GH14654p (GstE1), Drosophila melanogaster

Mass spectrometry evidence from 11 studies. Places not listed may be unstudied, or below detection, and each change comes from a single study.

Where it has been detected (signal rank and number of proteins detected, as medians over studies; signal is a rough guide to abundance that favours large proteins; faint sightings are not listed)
- embryo [#460 of 1600 (1 study)]
- head [#1100 of 5300 (3 studies, 320 to 1200)]
- whole body [#1300 of 4300 (2 studies, 820 to 1700)]
- testis [#1500 of 5700 (1 study)]

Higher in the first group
- indirect flight muscles of adult Drosophila melanogaster | salm knockdown vs wild type | 3.5x (n=2)
- whole third instar Drosophila melanogaster larvae | POLγ exonuclease-deficient mtDNA mutator vs tamas wild-type control | 1.7x (n=4)

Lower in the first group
- whole third instar Drosophila melanogaster larvae | heterozygous atg2 mutation vs mtDNA mutator alone | 1.7x (n=4)
- whole third instar Drosophila melanogaster larvae | heterozygous dilp1 mutation vs mtDNA mutator alone | 1.5x (n=4)
- whole Drosophila melanogaster flies | germ-free vs conventionally reared | 1.9x (n=3)
- wing imaginal discs of third-instar larvae of Drosophila melanogaster | additional heterozygous Xrp1 M2-73 mutation vs RpS3 heterozygous mutant alone | 3.3x (n=3)

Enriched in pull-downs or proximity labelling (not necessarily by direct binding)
- NeutrAvidin pull-downs of biotinylated proteins from fat body of Drosophila melanogaster larvae 0 h after wing imaginal disc ablation | cytosolic V5-TurboID vs lacZ without TurboID | 2.9x (n=3)
- immunoprecipitates from synaptosome preparations of adult Drosophila melanogaster heads | anti-BRP immunoprecipitation vs IgG control | 12x (n=4)

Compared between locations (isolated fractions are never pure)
- Drosophila melanogaster | jump muscle vs flight muscle | 1.7x higher (n=2)